Felis catus ACP1 (Low molecular weight phosphotyrosine protein phosphatase)

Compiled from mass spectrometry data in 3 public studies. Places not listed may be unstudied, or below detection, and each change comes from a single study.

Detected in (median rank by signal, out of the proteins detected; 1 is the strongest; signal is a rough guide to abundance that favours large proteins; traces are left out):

• skeletal muscle — #100 of 2100 (1 study)
• connective tissue — #170 of 1800 (1 study)
• oocytes — #320 of 3200 (1 study)
• blood serum — #980 of 1600 (1 study)